hisH2 (Imidazole glycerol phosphate synthase subunit HisH 2), Pseudomonas aeruginosa [P72138]

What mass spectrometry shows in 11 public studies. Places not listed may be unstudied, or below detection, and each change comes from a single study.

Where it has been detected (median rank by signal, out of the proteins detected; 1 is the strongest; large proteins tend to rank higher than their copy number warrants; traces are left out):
  cultured cells  rank 880 of 2400 (8 studies, middle half 850 to 960)
  cultured cells (Pseudomonas aeruginosa with Pseudomonas phage phiKZ)  rank 1200 of 3000 (2 studies, 990 to 1300)
  intracellular in epithelial cells (Pseudomonas aeruginosa with Homo sapiens)  rank 1700 of 4200 (1 study)

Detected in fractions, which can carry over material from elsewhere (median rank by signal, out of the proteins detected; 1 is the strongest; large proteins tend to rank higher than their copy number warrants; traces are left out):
  cultured cells, soluble fraction  rank 610 of 2200 (1 study)
  cultured cells, membranes  rank 940 of 3600 (1 study)